Title: Pseudomonas putida PP_5382 – Exported protein

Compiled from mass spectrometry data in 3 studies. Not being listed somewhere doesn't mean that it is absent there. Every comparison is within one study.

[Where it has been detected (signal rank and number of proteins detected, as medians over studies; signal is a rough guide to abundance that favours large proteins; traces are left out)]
* cultured cells  rank 2300 of 3700 (1 study)

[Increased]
* Pseudomonas putida KT2440 strain HGL0496 cultured in M9 glucose medium | isoprenol vs no isoprenol | 2.2x (n=3)
* Pseudomonas putida KT2440 strain HGL0638 cultured in M9 glucose medium | isoprenol vs no isoprenol | 3.2x (n=3)
* Pseudomonas putida KT2440 strain HGL0640 cultured in M9 glucose medium | isoprenol vs no isoprenol | 6.2x (n=3)

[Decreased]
* Pseudomonas putida KT2440 cells | 50 uM PQQ vs DMSO, start-phase culture | 1.9x (n=4)
* rhamnolipid-producing Pseudomonas putida JAG1 (KT2440 derivative) cells grown in M9 mineral medium | acetate vs glucose as sole carbon source | 2x (n=5)